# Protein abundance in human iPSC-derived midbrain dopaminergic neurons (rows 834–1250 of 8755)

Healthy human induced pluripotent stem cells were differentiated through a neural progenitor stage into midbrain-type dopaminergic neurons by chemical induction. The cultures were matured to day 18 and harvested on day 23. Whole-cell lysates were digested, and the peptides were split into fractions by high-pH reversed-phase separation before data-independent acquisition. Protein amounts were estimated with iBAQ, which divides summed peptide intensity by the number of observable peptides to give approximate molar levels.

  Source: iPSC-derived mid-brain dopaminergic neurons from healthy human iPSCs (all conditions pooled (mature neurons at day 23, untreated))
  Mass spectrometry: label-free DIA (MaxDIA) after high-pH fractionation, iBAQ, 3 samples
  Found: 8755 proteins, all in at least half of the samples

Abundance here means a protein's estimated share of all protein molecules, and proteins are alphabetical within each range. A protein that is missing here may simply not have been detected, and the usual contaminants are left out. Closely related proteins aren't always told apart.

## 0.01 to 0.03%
  AAMDC – Mth938 domain-containing protein
  AASDHPPT – L-aminoadipate-semialdehyde dehydrogenase-phosphopantetheinyl transferase
  ABAT – 4-aminobutyrate aminotransferase, mitochondrial
  ABCA3 – Phospholipid-transporting ATPase ABCA3
  ACADM – Medium-chain specific acyl-CoA dehydrogenase, mitochondrial
  ACADVL – Very long-chain specific acyl-CoA dehydrogenase, mitochondrial
  ACP2 – Lysosomal acid phosphatase
  ACTL6B – Actin-like protein 6B
  ACYP1 – Acylphosphatase-1
  ADD1 – Alpha-adducin
  ADO – 2-aminoethanethiol dioxygenase
  ADSS2 – Adenylosuccinate synthetase isozyme 2
  AGK – Acylglycerol kinase, mitochondrial
  AHSA1 – Activator of 90 kDa heat shock protein ATPase homolog 1
  AIFM1 – Apoptosis-inducing factor 1, mitochondrial
  AIP – AH receptor-interacting protein
  ALDH6A1 – Methylmalonate-semialdehyde/malonate-semialdehyde dehydrogenase [acylating], mitochondrial
  ALDH9A1 – 4-trimethylaminobutyraldehyde dehydrogenase
  ALDOC – Fructose-bisphosphate aldolase C
  AMPD2 – AMP deaminase 2
  ANP32E – Acidic leucine-rich nuclear phosphoprotein 32 family member E
  AP1M1 – AP-1 complex subunit mu-1
  AP2A2 – AP-2 complex subunit alpha-2
  AP2M1 – AP-2 complex subunit mu
  AP2S1 – AP-2 complex subunit sigma
  APEH – Acylamino-acid-releasing enzyme
  APH1A – Gamma-secretase subunit APH-1A
  ARAF – Serine/threonine-protein kinase A-Raf
  ARCN1 – Coatomer subunit delta
  ARF5 – ADP-ribosylation factor 5
  ARL2 – ADP-ribosylation factor-like protein 2
  ARL5A – ADP-ribosylation factor-like protein 5A
  ARL8B – ADP-ribosylation factor-like protein 8B
  ASNS – Asparagine synthetase [glutamine-hydrolyzing]
  ATAD1 – Outer mitochondrial transmembrane helix translocase
  ATAD3A – ATPase family AAA domain-containing protein 3A
  ATL1 – Atlastin-1
  ATP6V0A1 – V-type proton ATPase 116 kDa subunit a 1
  ATP6V1C1 – V-type proton ATPase subunit C 1
  ATP6V1D – V-type proton ATPase subunit D
  ATP6V1F – V-type proton ATPase subunit F
  ATP6V1G1 – V-type proton ATPase subunit G 1
  ATP6V1H – V-type proton ATPase subunit H
  ATXN10 – Ataxin-10
  BACC1 – BPTF-associated chromatin complex component 1
  BLVRA – Biliverdin reductase A
  BORCS7 – BLOC-1-related complex subunit 7
  BSG – Basigin
  BTF3L4 – Transcription factor BTF3 homolog 4
  C11orf98 – Uncharacterized protein C11orf98
  CAB39 – Calcium-binding protein 39
  CAPZA1 – F-actin-capping protein subunit alpha-1
  CARS1 – Cysteine--tRNA ligase, cytoplasmic
  CBX3 – Chromobox protein homolog 3
  CCAR2 – Cell cycle and apoptosis regulator protein 2
  CD59 – CD59 glycoprotein
  CDIPT – CDP-diacylglycerol--inositol 3-phosphatidyltransferase
  CENPV – Centromere protein V
  CGGBP1 – CGG triplet repeat-binding protein 1
  CHD4 – Chromodomain-helicase-DNA-binding protein 4
  CHLSN – Protein cholesin
  CHMP3 – Charged multivesicular body protein 3
  CHTOP – Chromatin target of PRMT1 protein
  CISD2 – CDGSH iron-sulfur domain-containing protein 2
  CKAP5 – Cytoskeleton-associated protein 5
  CLNS1A – Methylosome subunit pICln
  CLTB – Clathrin light chain B
  CMAS – N-acylneuraminate cytidylyltransferase
  COPA – Coatomer subunit alpha
  COPB1 – Coatomer subunit beta
  COPB2 – Coatomer subunit beta'
  COPS2 – COP9 signalosome complex subunit 2
  COPS4 – COP9 signalosome complex subunit 4
  COPS5 – COP9 signalosome complex subunit 5
  COPS8 – COP9 signalosome complex subunit 8
  CPNE1 – Copine-1
  CPSF3 – Cleavage and polyadenylation specificity factor subunit 3
  CPSF7 – Cleavage and polyadenylation specificity factor subunit 7
  CRKL – Crk-like protein
  CRYL1 – Lambda-crystallin homolog
  CTBP1 – C-terminal-binding protein 1
  CTNNA1 – Catenin alpha-1
  CTPS1 – CTP synthase 1
  CUL3 – Cullin-3
  CYB5B – Cytochrome b5 type B
  CYB5R1 – NADH-cytochrome b5 reductase 1
  CYB5R3 – NADH-cytochrome b5 reductase 3
  CYFIP2 – Cytoplasmic FMR1-interacting protein 2
  CYRIA – CYFIP-related Rac1 interactor A
  DARS2 – Aspartate--tRNA ligase, mitochondrial
  DBNL – Drebrin-like protein
  DCAF7 – DDB1- and CUL4-associated factor 7
  DCTN1 – Dynactin subunit 1
  DCTN5 – Dynactin subunit 5
  DDAH1 – N(G),N(G)-dimethylarginine dimethylaminohydrolase 1
  DDB1 – DNA damage-binding protein 1
  DDX1 – ATP-dependent RNA helicase DDX1
  DDX23 – Probable ATP-dependent RNA helicase DDX23
  DDX6 – Probable ATP-dependent RNA helicase DDX6
  DECR1 – 2,4-dienoyl-CoA reductase [(3E)-enoyl-CoA-producing], mitochondrial
  DENR – Density-regulated protein
  DERL2/DERL3 – Derlin-2
  DHCR7 – 7-dehydrocholesterol reductase
  DLAT – Dihydrolipoyllysine-residue acetyltransferase component of pyruvate dehydrogenase complex, mitochondrial
  DLG5 – Disks large homolog 5
  DLST – Dihydrolipoyllysine-residue succinyltransferase component of 2-oxoglutarate dehydrogenase complex, mitochondrial
  DNAJA1 – DnaJ homolog subfamily A member 1
  DNAJA2 – DnaJ homolog subfamily A member 2
  DNAJC3 – DnaJ homolog subfamily C member 3
  DPP3 – Dipeptidyl peptidase 3
  DPY30 – Protein dpy-30 homolog
  DUSP3 – Dual specificity protein phosphatase 3
  DYNC1I2 – Cytoplasmic dynein 1 intermediate chain 2
  DYNC1LI2 – Cytoplasmic dynein 1 light intermediate chain 2
  EDF1 – Endothelial differentiation-related factor 1
  EEF1E1 – Eukaryotic translation elongation factor 1 epsilon-1
  EFTUD2 – 116 kDa U5 small nuclear ribonucleoprotein component
  EHD1 – EH domain-containing protein 1
  EIF1AX/EIF1AY – Eukaryotic translation initiation factor 1A, X-chromosomal
  EIF2S1 – Eukaryotic translation initiation factor 2 subunit 1
  EIF2S3 – Eukaryotic translation initiation factor 2 subunit 3
  EIF3D – Eukaryotic translation initiation factor 3 subunit D
  EIF3E – Eukaryotic translation initiation factor 3 subunit E
  EIF3L – Eukaryotic translation initiation factor 3 subunit L
  EIF4B – Eukaryotic translation initiation factor 4B
  EIF4H – Eukaryotic translation initiation factor 4H
  EIF6 – Eukaryotic translation initiation factor 6
  ELAVL2 – ELAV-like protein 2
  ENSA – Alpha-endosulfine
  ENTPD6 – Ectonucleoside triphosphate diphosphohydrolase 6
  ENY2 – Transcription and mRNA export factor ENY2
  ERGIC1 – Endoplasmic reticulum-Golgi intermediate compartment protein 1
  ERLIN1 – Erlin-1
  ERLIN2 – Erlin-2
  ETF1 – Eukaryotic peptide chain release factor subunit 1
  ETFA – Electron transfer flavoprotein subunit alpha, mitochondrial
  EWSR1 – RNA-binding protein EWS
  FABP3 – Fatty acid-binding protein, heart
  FAM168A – Protein FAM168A
  FARSB – Phenylalanine--tRNA ligase beta subunit
  FBXO21 – F-box only protein 21
  FDFT1 – Squalene synthase
  FHL1 – Four and a half LIM domains protein 1
  FLOT1 – Flotillin-1
  FMC1 – Protein FMC1 homolog
  GARS1 – Glycine--tRNA ligase
  GATD1 – Glutamine amidotransferase-like class 1 domain-containing protein 1
  GATD3 – Glutamine amidotransferase-like class 1 domain-containing protein 3, mitochondrial
  GDAP1L1 – Ganglioside-induced differentiation-associated protein 1-like 1
  GET3 – ATPase GET3
  GGCT – Gamma-glutamylcyclotransferase
  GLB1 – Beta-galactosidase
  GLRX3 – Glutaredoxin-3
  GM2A – Ganglioside GM2 activator
  GNAI1 – Guanine nucleotide-binding protein G(i) subunit alpha-1
  GNAS – Guanine nucleotide-binding protein G(s) subunit alpha isoforms XLas
  GNAZ – Guanine nucleotide-binding protein G(z) subunit alpha
  GPC2 – Glypican-2
  GPHN – Gephyrin
  GPSM1 – G-protein-signaling modulator 1
  GPX4 – Phospholipid hydroperoxide glutathione peroxidase GPX4
  GRB2 – Growth factor receptor-bound protein 2
  GRHPR – Glyoxylate reductase/hydroxypyruvate reductase
  GSS – Glutathione synthetase
  GSTA4 – Glutathione S-transferase A4
  GTF2I – General transcription factor II-I
  H2AZ2/H2AZ1 – Histone H2A.V
  HACD3 – Very-long-chain (3R)-3-hydroxyacyl-CoA dehydratase 3
  HADH – Hydroxyacyl-coenzyme A dehydrogenase, mitochondrial
  HADHA – Trifunctional enzyme subunit alpha, mitochondrial
  HDLBP – Vigilin
  HIBADH – 3-hydroxyisobutyrate dehydrogenase, mitochondrial
  HNRNPF – Heterogeneous nuclear ribonucleoprotein F
  HNRNPH2 – Heterogeneous nuclear ribonucleoprotein H2
  HPCAL1 – Hippocalcin-like protein 1
  HSBP1 – Heat shock factor-binding protein 1
  HSD17B4 – Peroxisomal multifunctional enzyme type 2
  HSP90AB2P – Putative heat shock protein HSP 90-beta 2
  IDH3A – Isocitrate dehydrogenase [NAD] subunit alpha, mitochondrial
  IDH3B – Isocitrate dehydrogenase [NAD] subunit beta, mitochondrial
  IPO5 – Importin-5
  JPT2 – Jupiter microtubule associated homolog 2
  KCTD12 – BTB/POZ domain-containing protein KCTD12
  KLHL42 – Kelch-like protein 42
  KPNA2 – Importin subunit alpha-1
  L1CAM – Neural cell adhesion molecule L1
  LAMTOR1 – Ragulator complex protein LAMTOR1
  LANCL1 – Glutathione S-transferase LANCL1
  LARS1 – Leucine--tRNA ligase, cytoplasmic
  LBR – Delta(14)-sterol reductase LBR
  LDHA – L-lactate dehydrogenase A chain
  LIN7C – Protein lin-7 homolog C
  LLGL1 – Lethal(2) giant larvae protein homolog 1
  LLPH – Protein LLP homolog
  LMAN2 – Vesicular integral-membrane protein VIP36
  LRPPRC – Leucine-rich PPR motif-containing protein, mitochondrial
  LRRC40 – Leucine-rich repeat-containing protein 40
  LSAMP – Limbic system-associated membrane protein
  LSS – Lanosterol synthase
  LYPLA1 – Acyl-protein thioesterase 1
  LZIC – Protein LZIC
  MAB21L2 – Protein mab-21-like 2
  MAD2L2 – Mitotic spindle assembly checkpoint protein MAD2B
  MANBA – Beta-mannosidase
  MANF – Mesencephalic astrocyte-derived neurotrophic factor
  MAP2K2 – Dual specificity mitogen-activated protein kinase kinase 2
  MAPK1 – Mitogen-activated protein kinase 1
  MAPK3 – Mitogen-activated protein kinase 3
  MAPK8 – Mitogen-activated protein kinase 8
  ME2 – NAD-dependent malic enzyme, mitochondrial
  MECP2 – Methyl-CpG-binding protein 2
  MESD – LRP chaperone MESD
  MEST – Mesoderm-specific transcript homolog protein
  MPHOSPH6 – M-phase phosphoprotein 6
  MPP2 – MAGUK p55 subfamily member 2
  MPST – 3-mercaptopyruvate sulfurtransferase
  MRPS12 – Small ribosomal subunit protein uS12m
  MRPS21 – Small ribosomal subunit protein bS21m
  MSI1 – RNA-binding protein Musashi homolog 1
  MTCH1 – Mitochondrial carrier homolog 1
  MTCL2 – Microtubule cross-linking factor 2
  MYH9 – Myosin-9
  MYO1B – Unconventional myosin-Ib
  NAGK – N-acetyl-D-glucosamine kinase
  NAP1L5 – Nucleosome assembly protein 1-like 5
  NAPA – Alpha-soluble NSF attachment protein
  NAPB – Beta-soluble NSF attachment protein
  NAXE – NAD(P)H-hydrate epimerase
  NCKAP1 – Nck-associated protein 1
  NCOA2 – Nuclear receptor coactivator 2
  NCOA5 – Nuclear receptor coactivator 5
  NCS1 – Neuronal calcium sensor 1
  NDUFA10 – NADH dehydrogenase [ubiquinone] 1 alpha subcomplex subunit 10, mitochondrial
  NDUFA12 – NADH dehydrogenase [ubiquinone] 1 alpha subcomplex subunit 12
  NDUFA7 – NADH dehydrogenase [ubiquinone] 1 alpha subcomplex subunit 7
  NDUFA9 – NADH dehydrogenase [ubiquinone] 1 alpha subcomplex subunit 9, mitochondrial
  NDUFAF2 – NADH dehydrogenase [ubiquinone] 1 alpha subcomplex assembly factor 2
  NDUFB4 – NADH dehydrogenase [ubiquinone] 1 beta subcomplex subunit 4
  NDUFB8 – NADH dehydrogenase [ubiquinone] 1 beta subcomplex subunit 8, mitochondrial
  NDUFS1 – NADH-ubiquinone oxidoreductase 75 kDa subunit, mitochondrial
  NDUFS3 – NADH dehydrogenase [ubiquinone] iron-sulfur protein 3, mitochondrial
  NDUFS7 – NADH dehydrogenase [ubiquinone] iron-sulfur protein 7, mitochondrial
  NDUFV1 – NADH dehydrogenase [ubiquinone] flavoprotein 1, mitochondrial
  NDUFV2 – NADH dehydrogenase [ubiquinone] flavoprotein 2, mitochondrial
  NEDD4L – E3 ubiquitin-protein ligase NEDD4-like
  NES – Nestin
  NIPSNAP2 – Protein NipSnap homolog 2
  NLN – Neurolysin, mitochondrial
  NOL11 – Nucleolar protein 11
  NOP10 – H/ACA ribonucleoprotein complex subunit 3
  NOP58 – Nucleolar protein 58
  NSDHL – Sterol-4-alpha-carboxylate 3-dehydrogenase, decarboxylating
  NUDC – Nuclear migration protein nudC
  NUDT5 – ADP-sugar pyrophosphatase
  NUMA1 – Nuclear mitotic apparatus protein 1
  NUP98 – Nuclear pore complex protein Nup98-Nup96
  OCIAD1 – OCIA domain-containing protein 1
  OTP – Homeobox protein orthopedia
  OTUB1 – Ubiquitin thioesterase OTUB1
  OXSR1 – Serine/threonine-protein kinase OSR1
  PACSIN2 – Protein kinase C and casein kinase substrate in neurons 2
  PAIP1 – Polyadenylate-binding protein-interacting protein 1
  PAK3 – Serine/threonine-protein kinase PAK 3
  PALM – Paralemmin-1
  PARP1 – Poly [ADP-ribose] polymerase 1
  PCCB – Propionyl-CoA carboxylase beta chain, mitochondrial
  PCNA – Proliferating cell nuclear antigen
  PCNP – PEST proteolytic signal-containing nuclear protein
  PDCD10 – Programmed cell death protein 10
  PDCD6 – Programmed cell death protein 6
  PDXP – Chronophin
  PEA15 – Astrocytic phosphoprotein PEA-15
  PEF1 – Peflin
  PEX5 – Peroxisomal targeting signal 1 receptor
  PFKP – ATP-dependent 6-phosphofructokinase, platelet type
  PGAM5 – Serine/threonine-protein phosphatase PGAM5, mitochondrial
  PKIA – cAMP-dependent protein kinase inhibitor alpha
  PLBD2 – Putative phospholipase B-like 2
  PLPBP – Pyridoxal phosphate homeostasis protein
  POLR2E – DNA-directed RNA polymerases I, II, and III subunit RPABC1
  PON2 – Serum paraoxonase/arylesterase 2
  POR – NADPH--cytochrome P450 reductase
  PPA1 – Inorganic pyrophosphatase
  PPIL1 – Peptidyl-prolyl cis-trans isomerase-like 1
  PPM1G – Protein phosphatase 1G
  PPP1R7 – Protein phosphatase 1 regulatory subunit 7
  PPP1R8 – Nuclear inhibitor of protein phosphatase 1
  PPP2R5D – Serine/threonine-protein phosphatase 2A 56 kDa regulatory subunit delta isoform
  PPP3R1 – Calcineurin subunit B type 1
  PRDX4 – Peroxiredoxin-4
  PREP – Prolyl endopeptidase
  PRKRA – Interferon-inducible double-stranded RNA-dependent protein kinase activator A
  PRPF18 – Pre-mRNA-splicing factor 18
  PRPF8 – Pre-mRNA-processing-splicing factor 8
  PRPS1 – Ribose-phosphate pyrophosphokinase 1
  PSAT1 – Phosphoserine aminotransferase
  PSMA2 – Proteasome subunit alpha type-2
  PSMB1 – Proteasome subunit beta type-1
  PSMB3 – Proteasome subunit beta type-3
  PSMD1 – 26S proteasome non-ATPase regulatory subunit 1
  PSMD12 – 26S proteasome non-ATPase regulatory subunit 12
  PSMD2 – 26S proteasome non-ATPase regulatory subunit 2
  PSMD7 – 26S proteasome non-ATPase regulatory subunit 7
  PSME3 – Proteasome activator complex subunit 3
  PTBP2 – Polypyrimidine tract-binding protein 2
  PTRHD1 – Putative peptidyl-tRNA hydrolase PTRHD1
  PURB – Transcriptional regulator protein Pur-beta
  QDPR – Dihydropteridine reductase
  RAB33A – Ras-related protein Rab-33A
  RAB5B – Ras-related protein Rab-5B
  RANGAP1 – Ran GTPase-activating protein 1
  RAP1A – Ras-related protein Rap-1A
  RAP1GDS1 – Rap1 GTPase-GDP dissociation stimulator 1
  RARS1 – Arginine--tRNA ligase, cytoplasmic
  RBM12 – RNA-binding protein 12
  RBM39 – RNA-binding protein 39
  RCN1 – Reticulocalbin-1
  RCN2 – Reticulocalbin-2
  RDH14 – Retinol dehydrogenase 14
  RHEB – GTP-binding protein Rheb
  RNF181 – E3 ubiquitin-protein ligase RNF181
  RNH1 – Ribonuclease inhibitor
  RNMT – mRNA cap guanine-N(7) methyltransferase
  RO60 – RNA-binding protein RO60
  RPL3 – Large ribosomal subunit protein uL3
  RPL37A – Large ribosomal subunit protein eL43
  RPN2 – Dolichyl-diphosphooligosaccharide--protein glycosyltransferase subunit 2
  RPS17 – Small ribosomal subunit protein eS17
  RPS29 – Small ribosomal subunit protein uS14
  SAR1A – Small COPII coat GTPase SAR1A
  SARM1 – NAD(+) hydrolase SARM1
  SARNP – SAP domain-containing ribonucleoprotein
  SBDS – Ribosome maturation protein SBDS
  SCARB2 – Lysosome membrane protein 2
  SCCPDH – Saccharopine dehydrogenase-like oxidoreductase
  SCP2 – Sterol carrier protein 2
  SEC11A – Signal peptidase complex catalytic subunit SEC11A
  SEC61B – Protein transport protein Sec61 subunit beta
  SELENOH – Selenoprotein H
  SEPTIN5 – Septin-5
  SERBP1 – SERPINE1 mRNA-binding protein 1
  SF3B6 – Splicing factor 3B subunit 6
  SFXN3 – Sideroflexin-3
  SGIP1 – SH3-containing GRB2-like protein 3-interacting protein 1
  SH3GL1 – Endophilin-A2
  SH3GLB1 – Endophilin-B1
  SLC25A1 – Tricarboxylate transport protein, mitochondrial
  SLC25A22 – Mitochondrial glutamate carrier 1
  SLC25A27 – Mitochondrial uncoupling protein 4
  SNAP25 – Synaptosomal-associated protein 25
  SND1 – Staphylococcal nuclease domain-containing protein 1
  SNF8 – Vacuolar-sorting protein SNF8
  SNRNP200 – U5 small nuclear ribonucleoprotein 200 kDa helicase
  SNRNP70 – U1 small nuclear ribonucleoprotein 70 kDa
  SNRPB2 – U2 small nuclear ribonucleoprotein B''
  SNRPC – U1 small nuclear ribonucleoprotein C
  SNX2 – Sorting nexin-2
  SPTBN1 – Spectrin beta chain, non-erythrocytic 1
  SRGAP3 – SLIT-ROBO Rho GTPase-activating protein 3
  SRM – Spermidine synthase
  SRP72 – Signal recognition particle subunit SRP72
  STAM – Signal transducing adapter molecule 1
  STK4 – Serine/threonine-protein kinase 4
  STOML2 – Stomatin-like protein 2, mitochondrial
  STX8 – Syntaxin-8
  SUCLG1 – Succinate--CoA ligase [ADP/GDP-forming] subunit alpha, mitochondrial
  SUGP2 – SURP and G-patch domain-containing protein 2
  SUGT1 – Protein SGT1 homolog
  SURF4 – Surfeit locus protein 4
  SV2A – Synaptic vesicle glycoprotein 2A
  SVBP – Small vasohibin-binding protein
  SYNGR1 – Synaptogyrin-1
  TARS1 – Threonine--tRNA ligase 1, cytoplasmic
  TBPL1 – TATA box-binding protein-like 1
  TFG – Protein TFG
  THY1 – Thy-1 membrane glycoprotein
  TICAM2/TMED7 – TIR domain-containing adapter molecule 2
  TMA7B/TMA7 – Translation machinery-associated protein 7B
  TMEM167A – Protein kish-A
  TMEM43 – Transmembrane protein 43
  TMEM65 – Transmembrane protein 65
  TMPO – Lamina-associated polypeptide 2, isoform alpha
  TMPPE – Transmembrane protein with metallophosphoesterase domain
  TOMM70 – Mitochondrial import receptor subunit TOM70
  TOP1 – DNA topoisomerase 1
  TPD52 – Tumor protein D52
  TPD52L2 – Tumor protein D54
  TPPP – Tubulin polymerization-promoting protein
  TRAPPC4 – Trafficking protein particle complex subunit 4
  TSC22D1 – TSC22 domain family protein 1
  TSC22D3 – TSC22 domain family protein 3
  TSN – Translin
  TUBA3D/TUBA3C/TUBA3E – Tubulin alpha-3D chain
  TXNL4A – Thioredoxin-like protein 4A
  UBE2K – Ubiquitin-conjugating enzyme E2 K
  UBFD1 – Ubiquitin domain-containing protein UBFD1
  UBQLN4 – Ubiquilin-4
  UBXN1 – UBX domain-containing protein 1
  UCHL3 – Ubiquitin carboxyl-terminal hydrolase isozyme L3
  UCHL5 – Ubiquitin carboxyl-terminal hydrolase isozyme L5
  UFC1 – Ubiquitin-fold modifier-conjugating enzyme 1
  UGGT1 – UDP-glucose:glycoprotein glucosyltransferase 1
  UGP2 – UTP--glucose-1-phosphate uridylyltransferase
  UQCRC1 – Cytochrome b-c1 complex subunit 1, mitochondrial
  VAPA – Vesicle-associated membrane protein-associated protein A
  VAV3 – Guanine nucleotide exchange factor VAV3
  VBP1 – Prefoldin subunit 3
  VCL – Vinculin
  VGF – Neurosecretory protein VGF
  VPS25 – Vacuolar protein-sorting-associated protein 25
  VPS26A – Vacuolar protein sorting-associated protein 26A
  VPS29 – Vacuolar protein sorting-associated protein 29
  WDR37 – WD repeat-containing protein 37
  WDR41 – WD repeat-containing protein 41
  XPO1 – Exportin-1
  ZDHHC15 – Palmitoyltransferase ZDHHC15
  ZNF281 – Zinc finger protein 281